## Proteins in purified human cytomegalovirus particles from human fibroblasts (1 to 199 of 398)

Human cytomegalovirus (HCMV) particles were released from infected human fibroblasts and purified through a sucrose cushion. The particles' proteins were digested, treated with PNGase F to strip N-linked glycans, and measured by label-free mass spectrometry against combined human and HCMV databases. A mature HCMV virion has a DNA-filled capsid wrapped in a protein layer called the tegument, which sits inside a host-derived lipid envelope carrying viral glycoproteins. These particles came from cells with normal levels of the histone variant macroH2A1, which the study found is needed to make infectious virus.

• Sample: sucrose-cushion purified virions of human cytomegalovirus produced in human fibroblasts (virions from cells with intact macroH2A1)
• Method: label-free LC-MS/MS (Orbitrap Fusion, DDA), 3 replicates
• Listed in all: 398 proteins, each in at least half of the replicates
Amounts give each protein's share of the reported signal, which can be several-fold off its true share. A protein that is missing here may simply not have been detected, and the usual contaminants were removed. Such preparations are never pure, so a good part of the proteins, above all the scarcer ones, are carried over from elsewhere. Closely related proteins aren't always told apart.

UL83 (Tegument protein pp65) from Human cytomegalovirus: 500000 ppm; UL25 (Tegument protein UL25) from Human cytomegalovirus: 120000 ppm; UL32 (Tegument protein pp150) from Human cytomegalovirus: 48000 ppm; UL86 (Major capsid protein) from Human cytomegalovirus: 42000 ppm; UL94 (Cytoplasmic envelopment protein 2) from Human cytomegalovirus: 32000 ppm; UL82 (Tegument protein pp71) from Human cytomegalovirus: 29000 ppm; UL48 (Large tegument protein deneddylase) from Human cytomegalovirus: 26000 ppm; UL45 (Ribonucleoside-diphosphate reductase large subunit-like protein) from Human cytomegalovirus: 23000 ppm; UL100 (Envelope glycoprotein M) from Human cytomegalovirus: 19000 ppm; UL99 (Cytoplasmic envelopment protein 3) from Human cytomegalovirus: 18000 ppm; UL47 (Inner tegument protein) from Human cytomegalovirus: 13000 ppm; UL35 (Tegument protein UL35) from Human cytomegalovirus: 13000 ppm; UL26 (Tegument protein UL26) from Human cytomegalovirus: 9200 ppm; UL55 (Envelope glycoprotein B) from Human cytomegalovirus: 7900 ppm; UL85 (Triplex capsid protein 2) from Human cytomegalovirus: 7800 ppm; UL88 (Tegument protein UL88) from Human cytomegalovirus: 5500 ppm; MFGE8 (Lactadherin): 5400 ppm; HSPA8 (Heat shock cognate 71 kDa protein): 5200 ppm; GAPDH (Glyceraldehyde-3-phosphate dehydrogenase): 4200 ppm; ANXA2 (Annexin A2): 3800 ppm; UL97 (Tegument serine/threonine protein kinase) from Human cytomegalovirus: 3200 ppm.
PPIA (Peptidyl-prolyl cis-trans isomerase A): 2900 ppm; PKM (Pyruvate kinase PKM): 2600 ppm; UL24 (Tegument protein UL24) from Human cytomegalovirus: 2400 ppm; UL75 (Envelope glycoprotein H) from Human cytomegalovirus: 2400 ppm; TRS1 (Tegument protein TRS1) from Human cytomegalovirus: 2100 ppm; UL46 (Triplex capsid protein 1) from Human cytomegalovirus: 1600 ppm; ENO1 (Alpha-enolase): 1600 ppm; LGALS1 (Galectin-1): 1400 ppm; ANXA6 (Annexin A6): 1400 ppm; LDHA (L-lactate dehydrogenase A chain): 1400 ppm; ANXA1 (Annexin A1): 1200 ppm; EEF2 (Elongation factor 2): 1100 ppm; CSNK2A1 (Casein kinase II subunit alpha): 1100 ppm; PGK1 (Phosphoglycerate kinase 1): 1100 ppm; UL71 (Tegument protein UL51 homolog) from Human cytomegalovirus: 1100 ppm; HSPA1B (Heat shock 70 kDa protein 1B): 980 ppm; UL115 (Envelope glycoprotein L) from Human cytomegalovirus: 910 ppm; UL69 (mRNA export factor ICP27 homolog) from Human cytomegalovirus: 860 ppm; PRDX1 (Peroxiredoxin-1): 770 ppm; HSP90AB1 (Heat shock protein HSP 90-beta): 750 ppm; ANXA5 (Annexin A5): 740 ppm.
ANPEP (Aminopeptidase N): 740 ppm; PFN1 (Profilin-1): 600 ppm; UL48A (Small capsomere-interacting protein) from Human cytomegalovirus: 560 ppm; ATP1A1 (Sodium/potassium-transporting ATPase subunit alpha-1): 550 ppm; CLTC (Clathrin heavy chain 1): 530 ppm; S100A6 (Protein S100-A6): 510 ppm; UL43 (Tegument protein UL43) from Human cytomegalovirus: 490 ppm; CFL1 (Cofilin-1): 470 ppm; TXN (Thioredoxin): 460 ppm; UL132 (Envelope glycoprotein UL132) from Human cytomegalovirus: 460 ppm; RL10 (Envelope glycoprotein RL10) from Human cytomegalovirus: 450 ppm; ALDOA (Fructose-bisphosphate aldolase A): 440 ppm; DDX3X (ATP-dependent RNA helicase DDX3X): 410 ppm; CD81 (CD81 antigen): 400 ppm; LDHB (L-lactate dehydrogenase B chain): 390 ppm; EIF5A (Eukaryotic translation initiation factor 5A-1): 370 ppm; CD3D (T-cell surface glycoprotein CD3 delta chain): 370 ppm; PKLR (Pyruvate kinase PKLR): 330 ppm; MYH9 (Myosin-9): 330 ppm; UL33 (Envelope glycoprotein UL33) from Human cytomegalovirus: 310 ppm; PGK2 (Phosphoglycerate kinase 2): 310 ppm.
HSPA5 (Endoplasmic reticulum chaperone BiP): 290 ppm; RPS27A (Ubiquitin-ribosomal protein eS31 fusion protein): 290 ppm; UBC (Polyubiquitin-C): 290 ppm; TPI1 (Triosephosphate isomerase): 280 ppm; HSP90B1 (Endoplasmin): 270 ppm; FLNA (Filamin-A): 270 ppm; ALDH1A1 (Aldehyde dehydrogenase 1A1): 260 ppm; NNMT (Nicotinamide N-methyltransferase): 250 ppm, detected in 2 of 3; AKR1B1 (Aldo-keto reductase family 1 member B1): 250 ppm; UL77 (Capsid vertex component 2) from Human cytomegalovirus: 250 ppm; MYH10 (Myosin-10): 250 ppm; EIF5A2 (Eukaryotic translation initiation factor 5A-2): 250 ppm; ARF1 (ADP-ribosylation factor 1): 240 ppm; GSTP1 (Glutathione S-transferase P): 240 ppm; HSP90AA1 (Heat shock protein HSP 90-alpha): 230 ppm; ATP1A3 (Sodium/potassium-transporting ATPase subunit alpha-3): 230 ppm; GRB2 (Growth factor receptor-bound protein 2): 230 ppm; ATP1A2 (Sodium/potassium-transporting ATPase subunit alpha-2): 230 ppm; PPP2R1A (Serine/threonine-protein phosphatase 2A 65 kDa regulatory subunit A alpha isoform): 220 ppm; EHD2 (EH domain-containing protein 2): 210 ppm; UL74 (Envelope glycoprotein O) from Human cytomegalovirus: 210 ppm.
UL80.5 (Capsid scaffold protein) from Human cytomegalovirus: 210 ppm; ANXA11 (Annexin A11): 200 ppm; ACTN1 (Alpha-actinin-1): 190 ppm; UL44 (DNA polymerase processivity factor) from Human cytomegalovirus: 190 ppm; MT1G (Metallothionein-1G): 190 ppm; PRDX2 (Peroxiredoxin-2): 180 ppm; OCRL (Inositol polyphosphate 5-phosphatase OCRL): 180 ppm; HSP90AB3P (Putative heat shock protein HSP 90-beta-3): 180 ppm; EHD1 (EH domain-containing protein 1): 180 ppm; GPI (Glucose-6-phosphate isomerase): 170 ppm; S100A11 (Protein S100-A11): 170 ppm; MSN (Moesin): 170 ppm; GSN (Gelsolin): 170 ppm; EIF5AL1 (Eukaryotic translation initiation factor 5A-1-like): 170 ppm; TAGLN2 (Transgelin-2): 160 ppm; VCL (Vinculin): 160 ppm; CD9 (CD9 antigen): 160 ppm; UL103 (Cytoplasmic envelopment protein 1) from Human cytomegalovirus: 150 ppm; RTN4 (Reticulon-4): 140 ppm; VAT1 (Synaptic vesicle membrane protein VAT-1 homolog): 140 ppm; ATP1A4 (Sodium/potassium-transporting ATPase subunit alpha-4): 130 ppm.
RTCB (RNA-splicing ligase RtcB homolog): 130 ppm; VIM (Vimentin): 130 ppm; AHNAK (Neuroblast differentiation-associated protein AHNAK): 130 ppm; DNAJA2 (DnaJ homolog subfamily A member 2): 130 ppm; CDK1 (Cyclin-dependent kinase 1): 120 ppm; HSP90AB2P (Putative heat shock protein HSP 90-beta 2): 120 ppm; DPP4 (Dipeptidyl peptidase 4): 120 ppm; TUBB (Tubulin beta chain): 120 ppm; SND1 (Staphylococcal nuclease domain-containing protein 1): 120 ppm; PRDX6 (Peroxiredoxin-6): 120 ppm; PPP1CA (Serine/threonine-protein phosphatase PP1-alpha catalytic subunit): 110 ppm; CD151 (CD151 antigen): 110 ppm; CLCN1 (Chloride channel protein 1): 99 ppm; RAN (GTP-binding nuclear protein Ran): 97 ppm; CCT3 (T-complex protein 1 subunit gamma): 96 ppm; PPIH (Peptidyl-prolyl cis-trans isomerase H): 95 ppm; RAB11B (Ras-related protein Rab-11B): 94 ppm; CLIC1 (Chloride intracellular channel protein 1): 94 ppm; PGAM1 (Phosphoglycerate mutase 1): 94 ppm; CCT6A (T-complex protein 1 subunit zeta): 93 ppm; THY1 (Thy-1 membrane glycoprotein): 93 ppm.
LASP1 (LIM and SH3 domain protein 1): 92 ppm; CLTCL1 (Clathrin heavy chain 2): 92 ppm; HSPB1 (Heat shock protein beta-1): 92 ppm; PDIA3 (Protein disulfide-isomerase A3): 88 ppm; P4HB (Protein disulfide-isomerase): 86 ppm; HSP90AB4P (Putative heat shock protein HSP 90-beta 4): 85 ppm; STOM (Stomatin): 84 ppm; WDR1 (WD repeat-containing protein 1): 82 ppm; RAB1A (Ras-related protein Rab-1A): 82 ppm; HSP90B2P (Putative endoplasmin-like protein): 79 ppm; UL50 (Nuclear egress protein 2) from Human cytomegalovirus: 78 ppm; US27 (Envelope glycoprotein US27) from Human cytomegalovirus: 78 ppm; ATP12A (Potassium-transporting ATPase alpha chain 2): 73 ppm; CCT4 (T-complex protein 1 subunit delta): 73 ppm; PPP1CB (Serine/threonine-protein phosphatase PP1-beta catalytic subunit): 72 ppm; CSNK2A2 (Casein kinase II subunit alpha'): 70 ppm; CCT8 (T-complex protein 1 subunit theta): 70 ppm; DNAJB2 (DnaJ homolog subfamily B member 2): 68 ppm, detected in 2 of 3; HSP90AA2P (Heat shock protein HSP 90-alpha A2): 67 ppm; RPL18 (Large ribosomal subunit protein eL18): 67 ppm; SLC26A3 (Chloride anion exchanger): 66 ppm.
MIF (Macrophage migration inhibitory factor): 64 ppm; S100A10 (Protein S100-A10): 64 ppm, detected in 2 of 3; DDX1 (ATP-dependent RNA helicase DDX1): 63 ppm; RAC1 (Ras-related C3 botulinum toxin substrate 1): 62 ppm; CDC42 (Cell division control protein 42 homolog): 61 ppm; CCT2 (T-complex protein 1 subunit beta): 61 ppm; PGAM2 (Phosphoglycerate mutase 2): 61 ppm; TRIP6 (Thyroid receptor-interacting protein 6): 60 ppm; MYO1C (Unconventional myosin-Ic): 60 ppm; DNAJB1 (DnaJ homolog subfamily B member 1): 59 ppm; CAPZB (F-actin-capping protein subunit beta): 58 ppm; YWHAQ (14-3-3 protein theta): 58 ppm; RPS9 (Small ribosomal subunit protein uS4): 57 ppm; PHGDH (D-3-phosphoglycerate dehydrogenase): 56 ppm; RAC2 (Ras-related C3 botulinum toxin substrate 2): 55 ppm; RAB1B (Ras-related protein Rab-1B): 55 ppm, detected in 2 of 3; SACS (Sacsin): 54 ppm, detected in 2 of 3; MYL6 (Myosin light polypeptide 6): 54 ppm; DDX3Y (ATP-dependent RNA helicase DDX3Y): 54 ppm; DPYSL2 (Dihydropyrimidinase-related protein 2): 53 ppm; ARF4 (ADP-ribosylation factor 4): 53 ppm.
CFL2 (Cofilin-2): 52 ppm; CALR (Calreticulin): 52 ppm; ACTN4 (Alpha-actinin-4): 52 ppm; EIF4A1 (Eukaryotic initiation factor 4A-I): 52 ppm; CORO1C (Coronin-1C): 52 ppm; PCBP1 (Poly(rC)-binding protein 1): 51 ppm; CCT5 (T-complex protein 1 subunit epsilon): 50 ppm; S100A4 (Protein S100-A4): 48 ppm; RPS13 (Small ribosomal subunit protein uS15): 48 ppm; RPS2 (Small ribosomal subunit protein uS5): 47 ppm; RAB1C (Putative Ras-related protein Rab-1C): 47 ppm, detected in 2 of 3; LDHAL6A (L-lactate dehydrogenase A-like 6A): 47 ppm; DYNC1H1 (Cytoplasmic dynein 1 heavy chain 1): 46 ppm; IQGAP1 (Ras GTPase-activating-like protein IQGAP1): 46 ppm; UCHL1 (Ubiquitin carboxyl-terminal hydrolase isozyme L1): 46 ppm; TRIM26 (Tripartite motif-containing protein 26): 46 ppm; EEF1G (Elongation factor 1-gamma): 45 ppm; ANXA4 (Annexin A4): 45 ppm; KPNA2 (Importin subunit alpha-1): 44 ppm; EEF1A2 (Elongation factor 1-alpha 2): 44 ppm; RAB2A (Ras-related protein Rab-2A): 44 ppm.
ACLY (ATP-citrate synthase): 44 ppm; CSNK1A1 (Casein kinase I isoform alpha): 43 ppm; PIK3C2A (Phosphatidylinositol 4-phosphate 3-kinase C2 domain-containing subunit alpha): 43 ppm; RPS16 (Small ribosomal subunit protein uS9): 42 ppm; SLC3A2 (Amino acid transporter heavy chain SLC3A2): 42 ppm; RPL7 (Large ribosomal subunit protein uL30): 42 ppm; HNRNPK (Heterogeneous nuclear ribonucleoprotein K): 42 ppm; RAP1B (Ras-related protein Rap-1b): 42 ppm; RAB14 (Ras-related protein Rab-14): 41 ppm; HSP90AA5P (Putative heat shock protein HSP 90-alpha A5): 41 ppm.

Tegument protein pp65 (UL83) leads by a wide margin, followed by other tegument proteins (UL25, pp150, pp71), the major capsid protein and envelope glycoproteins M, B, H and L, so capsid, tegument and envelope are all represented. pp65 is also the main component of non-infectious dense bodies, and a sucrose cushion does not separate virions from dense bodies or host extracellular vesicles. Host proteins such as lactadherin (MFGE8), annexins, HSPA8 and glycolytic enzymes may be packaged into particles or come from co-purifying vesicles.